# Pseudomonas aeruginosa PA14_53110, Probable oxidoreductase

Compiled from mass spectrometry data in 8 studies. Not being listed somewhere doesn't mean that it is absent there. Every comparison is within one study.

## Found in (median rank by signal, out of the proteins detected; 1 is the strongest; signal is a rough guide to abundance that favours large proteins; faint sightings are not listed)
- cultured cells	#1200 of 2600 (7 studies, 700 to 1400)
- pellicle biofilm	#1100 of 1800 (1 study)

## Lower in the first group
- Pseudomonas aeruginosa PA14 cells grown in metal-replete chemically defined medium; 10 µM calprotectin vs untreated: 2.7× (n=5)
- Pseudomonas aeruginosa UCBPP-PA14 cells in MOPS minimal medium; nutrient-replete growth vs 48 h nitrogen starvation: 2× (n=4)
- Pseudomonas aeruginosa PA14 liquid cultures; 3 h vs 1 h of growth: 2.6× (n=4)